Title: Spleen proteome of male mice across diet-induced obesity and weight loss [1-386 of 8126]

Spleen pieces were dissected from male mice made obese on a high-calorie diet and at later points after weight loss, lysed in detergent and measured by data-independent acquisition mass spectrometry. The spleen filters blood and houses many immune cells; all diet and timepoint groups are pooled here.

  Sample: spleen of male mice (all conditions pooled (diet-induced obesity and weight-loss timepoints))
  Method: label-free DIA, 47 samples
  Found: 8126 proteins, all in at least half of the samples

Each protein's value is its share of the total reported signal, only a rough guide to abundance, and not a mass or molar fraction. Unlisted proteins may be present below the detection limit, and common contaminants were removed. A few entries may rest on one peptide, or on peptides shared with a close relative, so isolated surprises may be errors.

  Hbb-b2 — 78000 ppm
  Hba — 45000 ppm
  H4c1 — 44000 ppm
  H2aj — 42000 ppm
  H2bc9/H2bc4 — 39000 ppm
  H3c2 — 26000 ppm
  H1-3 — 24000 ppm
  Hbb-b1 — 16000 ppm
  Actg1 — 15000 ppm
  H1-4 — 12000 ppm
  H1-5 — 8200 ppm
  Alb — 8000 ppm
  Eef1a1 — 6300 ppm
  Ppia — 5900 ppm
  Uba52 — 5500 ppm
  Pfn1 — 5200 ppm
  Ftl1 — 4100 ppm
  Cfl1 — 4000 ppm
  Psap — 3900 ppm
  Hsp90ab1 — 3900 ppm
  Vim — 3900 ppm
  H1-2 — 3700 ppm
  Tpm3 — 3300 ppm
  Lcp1 — 3200 ppm
  Tuba1c — 3200 ppm
  Gapdh — 3100 ppm
  Tubb4b — 3000 ppm
  Ywhag — 2500 ppm
  Ldha — 2500 ppm
  Coro1a — 2400 ppm
  Ywhaz — 2300 ppm
  Ca2 — 2200 ppm
  Pkm — 2100 ppm
  Sod1 — 2100 ppm
  Slc25a5 — 2000 ppm
  Arhgdia — 2000 ppm
  Rdx — 2000 ppm
  Chil3 — 2000 ppm
  H1-1 — 2000 ppm
  Prdx1 — 2000 ppm
  Hmgb1 — 1900 ppm
  Atp5f1a — 1900 ppm
  Rps3 — 1800 ppm
  Sh3bgrl3 — 1800 ppm
  Hspa5 — 1800 ppm
  Myl6 — 1700 ppm
  Macroh2a1 — 1700 ppm
  Cotl1 — 1600 ppm
  Hspa8 — 1600 ppm
  Pdia3 — 1600 ppm
  Hnrnpd — 1600 ppm
  H2az1/H2az2 — 1600 ppm
  Tubb5 — 1600 ppm
  Calm1/Calm2/Calm3 — 1500 ppm
  Hnrnpa1 — 1500 ppm
  Txn — 1500 ppm
  Myh9 — 1500 ppm
  Flna — 1500 ppm
  Atp5f1b — 1400 ppm
  Anxa5 — 1400 ppm
  Hsp90b1 — 1400 ppm
  Aldoa — 1400 ppm
  Anxa6 — 1400 ppm
  Ncl — 1400 ppm
  Rps16 — 1300 ppm
  Hnrnpa2b1 — 1300 ppm
  Hmgb2 — 1300 ppm
  Lmnb1 — 1300 ppm
  Rpl22 — 1300 ppm
  Eno1 — 1300 ppm
  Hnrnpu — 1300 ppm
  Rps18 — 1300 ppm
  Mdh2 — 1200 ppm
  Ran — 1200 ppm
  Rpl27a — 1200 ppm
  Wdr1 — 1200 ppm
  Rack1 — 1200 ppm
  Fth1 — 1200 ppm
  Prdx2 — 1200 ppm
  Calr — 1200 ppm
  Capza1 — 1200 ppm
  Tpm4 — 1100 ppm
  Hnrnpa3 — 1100 ppm
  Ca1 — 1100 ppm
  Pgk1 — 1100 ppm
  Ctsd — 1100 ppm
  Ywhab — 1100 ppm
  Eif4a1 — 1100 ppm
  Tagln2 — 1100 ppm
  Kif5b — 1100 ppm
  Eef2 — 1100 ppm
  Myh10 — 1100 ppm
  Tpi1 — 1000 ppm
  Nme2 — 1000 ppm
  Prdx6 — 1000 ppm
  Rpl6 — 1000 ppm
  Aldh2 — 1000 ppm
  Rps25 — 1000 ppm
  Ighm — 1000 ppm
  Rpl4 — 1000 ppm
  Mdh1 — 1000 ppm
  Srsf3 — 990 ppm
  Myh11 — 990 ppm
  H2-K1 — 980 ppm
  Rpl13 — 980 ppm
  Hnrnph1 — 980 ppm
  Apoa1 — 970 ppm
  Rpl7 — 960 ppm
  Actr2 — 960 ppm
  Rps14 — 960 ppm
  Vcp — 960 ppm
  Gnb2 — 960 ppm
  Fus — 960 ppm
  Psme1 — 950 ppm
  Sstr2 — 940 ppm
  Rplp0 — 940 ppm
  Rpl18 — 930 ppm
  Des — 930 ppm
  Rap1a — 920 ppm
  Msn — 920 ppm
  Serpinb1a — 920 ppm
  Rpsa — 910 ppm
  Arpc4 — 900 ppm
  Taldo1 — 890 ppm
  Rps23 — 890 ppm
  Col6a1 — 890 ppm
  Myl9 — 880 ppm
  Arf1 — 880 ppm
  Arpc2 — 880 ppm
  Sub1 — 870 ppm
  Ywhae — 870 ppm
  Arpc1b — 870 ppm
  Arpc5 — 860 ppm
  Prdx5 — 860 ppm
  Cltc — 860 ppm
  Actr3 — 860 ppm
  Rpl27 — 840 ppm
  Actn1 — 840 ppm
  Pebp1 — 830 ppm
  Ddx39a — 820 ppm
  Ahcy — 820 ppm
  Anxa2 — 820 ppm
  Clic1 — 820 ppm
  Gpx1 — 820 ppm
  Anp32a — 810 ppm
  Rps9 — 810 ppm
  Tagln — 810 ppm
  Rpl15 — 810 ppm
  Samhd1 — 810 ppm
  Rpl7a — 810 ppm
  Fga — 800 ppm
  Hnrnpk — 790 ppm
  Eif5a — 790 ppm
  Marcks — 790 ppm
  Ptpn6 — 790 ppm
  Tkt — 790 ppm
  Col6a2 — 790 ppm
  Tln1 — 770 ppm
  Actn4 — 750 ppm
  Sumo3 — 750 ppm
  Hnrnpab — 740 ppm
  Ube2n — 740 ppm
  Rplp2 — 740 ppm
  Hspe1 — 740 ppm
  Tgm2 — 730 ppm
  Gsn — 730 ppm
  Actn2 — 730 ppm
  Tpm1 — 730 ppm
  Rps19 — 720 ppm
  Ctsz — 710 ppm
  Tf — 710 ppm
  Tpm2 — 710 ppm
  S100a6 — 710 ppm
  Myl12b — 710 ppm
  Rps2 — 700 ppm
  Rps10 — 690 ppm
  Cap1 — 680 ppm
  Rps13 — 680 ppm
  Rps15a — 680 ppm
  Thbs1 — 670 ppm
  Npm1 — 670 ppm
  H2-D1 — 670 ppm
  Gdi2 — 660 ppm
  Capzb — 660 ppm
  Rpl28 — 660 ppm
  Pdia6 — 660 ppm
  Plac8 — 660 ppm
  Rab11b — 650 ppm
  P4hb — 650 ppm
  Pdia4 — 650 ppm
  Slc25a3 — 650 ppm
  Blvrb — 650 ppm
  Gstp1 — 640 ppm
  Sfn — 640 ppm
  Cct8 — 630 ppm
  Rps8 — 630 ppm
  H2-Ab1 — 630 ppm
  Serpina1a — 620 ppm
  Hnrnpc — 610 ppm
  Rpl23a — 610 ppm
  Rpl17 — 600 ppm
  Cndp2 — 590 ppm
  Pabpc1 — 590 ppm
  Srsf7 — 580 ppm
  Rpl8 — 580 ppm
  Rpl26 — 580 ppm
  Arhgdib — 570 ppm
  Rps4x — 570 ppm
  Rps28 — 570 ppm
  Rpl35 — 560 ppm
  Pgam1 — 560 ppm
  Canx — 560 ppm
  Iqgap1 — 560 ppm
  Sri — 560 ppm
  Snrpd3 — 560 ppm
  Ptbp1 — 550 ppm
  Tmsb10 — 550 ppm
  Ppib — 540 ppm
  Nme1 — 540 ppm
  Csrp1 — 540 ppm
  Hsp90aa1 — 540 ppm
  Cs — 540 ppm
  H1-0 — 530 ppm
  Fau — 530 ppm
  Ptma — 530 ppm
  Rac2 — 520 ppm
  Glud1 — 520 ppm
  Fgg — 520 ppm
  Hnrnpl — 510 ppm
  Ywhah — 510 ppm
  Capza2 — 510 ppm
  Vdac2 — 510 ppm
  Rpl9 — 510 ppm
  Coch — 500 ppm
  Ube2v1 — 500 ppm
  Ngp — 500 ppm
  Rps5 — 500 ppm
  Asah1 — 500 ppm
  Pcbp2 — 500 ppm
  Amy2a5 — 490 ppm
  Lyz2 — 490 ppm
  Ly6d — 490 ppm
  Lasp1 — 490 ppm
  Abracl — 490 ppm
  Akr1b1 — 490 ppm
  Ezr — 480 ppm
  Rpl14 — 480 ppm
  Cdc42 — 480 ppm
  Erh — 470 ppm
  Prg2 — 470 ppm
  Aco2 — 470 ppm
  Eef1g — 470 ppm
  Ddx5 — 470 ppm
  Rplp1 — 460 ppm
  Hspd1 — 460 ppm
  Cyrib — 460 ppm
  Pf4 — 460 ppm
  Slc4a1 — 460 ppm
  Txndc5 — 460 ppm
  Rps3a — 460 ppm
  Cstb — 460 ppm
  Cbln4 — 460 ppm
  Vdac1 — 460 ppm
  Hint1 — 450 ppm
  Fermt3 — 450 ppm
  Col4a2 — 450 ppm
  Psma6 — 450 ppm
  Flnb — 450 ppm
  Psma3 — 450 ppm
  Rps20 — 450 ppm
  Rps11 — 440 ppm
  Ube2i — 440 ppm
  Rab5a — 440 ppm
  Set — 440 ppm
  Rhoa — 440 ppm
  Atp5mf — 440 ppm
  Cct3 — 440 ppm
  Arpc3 — 440 ppm
  Hnrnpm — 440 ppm
  Srsf1 — 440 ppm
  Phb1 — 440 ppm
  Igkc — 440 ppm
  Ttr — 430 ppm
  Rpl18a — 430 ppm
  Hspa4 — 430 ppm
  Lmna — 430 ppm
  Fgb — 430 ppm
  Prdx3 — 430 ppm
  Rpl35a — 430 ppm
  Rab7a — 420 ppm
  Psmb1 — 420 ppm
  Erp29 — 420 ppm
  Rpl13a — 420 ppm
  Psme2 — 420 ppm
  Srsf2 — 410 ppm
  Rpl23 — 410 ppm
  Cct2 — 410 ppm
  Tcp1 — 410 ppm
  Pa2g4 — 410 ppm
  Rpl10a — 410 ppm
  Psma4 — 410 ppm
  Uba1 — 410 ppm
  Rpl12 — 410 ppm
  Rpl38 — 410 ppm
  Psma1 — 410 ppm
  Etfb — 400 ppm
  Hmox1 — 400 ppm
  Park7 — 400 ppm
  Ewsr1 — 400 ppm
  Col1a2 — 400 ppm
  Ctsc — 390 ppm
  S100a9 — 390 ppm
  Hnrnpf — 390 ppm
  Rps12 — 390 ppm
  Fbl — 390 ppm
  Psma7 — 390 ppm
  Lbr — 390 ppm
  Stip1 — 390 ppm
  Actb — 380 ppm
  Atp5me — 380 ppm
  Tmpo — 380 ppm
  Atp5f1c — 380 ppm
  Cox4i1 — 380 ppm
  Rpl31 — 380 ppm
  Psma5 — 370 ppm
  Ube2l3 — 370 ppm
  Rac1 — 370 ppm
  Pgam2 — 370 ppm
  H2-Aa — 370 ppm
  Rps7 — 370 ppm
  Lta4h — 370 ppm
  Atp5f1d — 370 ppm
  Rpl36 — 360 ppm
  Psmg2 — 360 ppm
  Psmb8 — 360 ppm
  Esd — 360 ppm
  Rpl32 — 360 ppm
  Cox5b — 360 ppm
  Rpn1 — 360 ppm
  U2af1 — 350 ppm
  Pgd — 350 ppm
  Pcbp1 — 350 ppm
  Cd74 — 350 ppm
  Apex1 — 350 ppm
  Khsrp — 350 ppm
  Sptan1 — 350 ppm
  Isg15 — 350 ppm
  Atic — 350 ppm
  Vcl — 350 ppm
  Gnai2 — 350 ppm
  Ddx39b — 350 ppm
  Gsto1 — 350 ppm
  Gstm1 — 350 ppm
  Gimap4 — 350 ppm
  Hcls1 — 350 ppm
  Rab17 — 340 ppm, detected in 46 of 47
  Rpl11 — 340 ppm
  Anp32b — 340 ppm
  Plbd1 — 340 ppm
  Cycs — 340 ppm
  Fabp4 — 340 ppm
  Pld3 — 340 ppm
  Ckm — 340 ppm
  Idh1 — 340 ppm
  Selenbp1 — 340 ppm
  Eftud2 — 340 ppm
  Rcc2 — 340 ppm
  Ctsb — 330 ppm
  Ybx1 — 330 ppm
  Rpl19 — 330 ppm
  Tpp1 — 330 ppm
  Tufm — 330 ppm
  Dpysl2 — 330 ppm
  Ms4a1 — 330 ppm
  Hspa9 — 330 ppm
  P01878 – Ig alpha chain C region — 330 ppm
  Dstn — 330 ppm
  Kpnb1 — 330 ppm
  Slc25a11 — 330 ppm
  Cct4 — 330 ppm
  Stat1 — 330 ppm
  Atp5mg — 330 ppm
  Hadhb — 330 ppm
  Nap1l1 — 330 ppm
  Psmb10 — 320 ppm
  Atp5pd — 320 ppm

Hemoglobin chains lead the list, reflecting the large red pulp blood content of the spleen, followed by histones from densely packed lymphocytes. Leukocyte proteins such as plastin-2 and coronin-1A, ferritin light chain from iron recycling, and the neutrophil protein Chil3 also rank highly.